## Lipids in cecal contents of high-fat-fed male 129S6 mice

Male 129S6 mice from a commercial vendor were kept on a lard-based diet with 60% of calories from fat for 12 weeks, after which their cecal contents were collected and profiled by C8 reversed-phase LC-MS in positive mode. Like other 129 substrains, 129S6 mice are relatively resistant to diet-induced obesity and diabetes. The cecal material contains dietary residue, host secretions and microbes.

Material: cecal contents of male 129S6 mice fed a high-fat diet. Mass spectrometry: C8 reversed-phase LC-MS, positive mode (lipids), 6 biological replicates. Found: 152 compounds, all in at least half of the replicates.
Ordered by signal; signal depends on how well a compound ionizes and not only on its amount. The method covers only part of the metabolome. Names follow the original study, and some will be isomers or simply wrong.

TG 52:0; TG 52:3; TG 52:2; TG 54:4; TG 50:0; TG 54:3; TG 50:1; DG 36:2; TG 50:2; DG 36:3; TG 52:1; DG 34:1; TG 52:4; DG 34:2; TG 54:2; CE 18:2.
TG 54:5; TG 48:0; TG 50:3; DG 34:0; PC 34:1; PC 34:2; TG 54:1; DG 36:4; PC 36:2; CE 20:4; TG 52:5; PC 36:4; TG 54:6; DG 36:1; PC 32:0; TG 48:2.
CE 18:1; TG 56:4; DG 32:0; TG 51:0; PC 38:4; TG 56:3; TG 50:4; PC 36:1; LPE 20:0; DG 34:3; TG 48:1; PC P-36:3 or PC O-36:4; TG 53:3; Coenzyme Q9; PC 36:3; PC 40:6.
PS 38:6; SM 18:1;O2/16:0; DG 32:1; TG 51:2; TG 46:0; DG 36:0; TG 53:2; TG 56:5; CE 18:0; TG 51:1; LPC 18:0; CE 16:0; TG 48:3; TG 56:6; LPC 16:0; TG 56:7.
MG 18:0; TG 49:0; TG 56:2; PE P-34:1 or PE O-34:2; PE 36:2; Cer 18:1;O2/16:0; PC 32:1; PC 34:0; PE 36:1; PC 38:3; PC 38:6; DG 38:4; TG 46:1; DG 38:5; PE P-36:4 or PE O-36:5; PC O-36:5 or PC P-36:4.
TG 55:3; PC P-34:1 or PC O-34:2; Cholesterol; TG 49:2; PE P-36:1 or PE O-36:2; TG 54:7; TG 46:2; PE P-36:2 or PE O-36:3; SM 18:1;O2/22:0; TG 56:8; TG 56:1; PE 36:4; TG 49:1; CE 16:1; TG 44:0; Cer 18:1;O2/24:0.
PC 30:0; PC 38:2; PE 38:2; CE 22:6; SM 18:1;O2/24:1; Cer 18:1;O2/22:0; PC 34:3; PC P-34:2 or PC O-34:3; PE P-38:6 or PE O-38:7; PC P-36:2 or PC O-36:3; CE 18:3; PE P-40:6 or PE O-40:7; PC P-36:1 or PC O-36:2; SM 18:1;O2/24:0; PE 36:3; TG 49:3.
TG 52:6; LPE 18:0; SM 18:1;O2/18:0; TG 48:4; PE 34:0; PC P-38:5 or PC O-38:6; PC P-36:0 or PC O-36:1; TG 44:1; N-Palmitoyl ethanolamine; CE 20:3; SM 18:1;O2/20:0; PE 38:6; LPC 18:1; PE 36:0; TG 55:2; Cer 18:1;O2/24:1.
PC 36:0; PS 34:0; TG 47:2; PC P-40:6 or PC O-40:7; PC 32:2; TG 46:3; TG 44:2; TG 45:0; PI 38:4; LPC O-16:1; SM 18:1;O2/14:0; LPC 20:0; LPE 16:0; LPC 20:1; SM 18:1;O2/16:1; PE 38:5.
LPE 22:0; LPE 18:1; PC 34:4; LPC 20:4; LPC O-18:1 or LPC P-18:0; LPE 20:4; LPC 14:0; LPE 22:6.

Saturated and unsaturated triacylglycerols (TG 52:0, 52:3, 52:2, 54:4) lead the list, with further triacylglycerols and diacylglycerols close behind, in line with unabsorbed dietary fat. Phosphatidylcholines such as PC 34:1 and PC 34:2 appear lower down. Ranks reflect MS intensity rather than true amounts.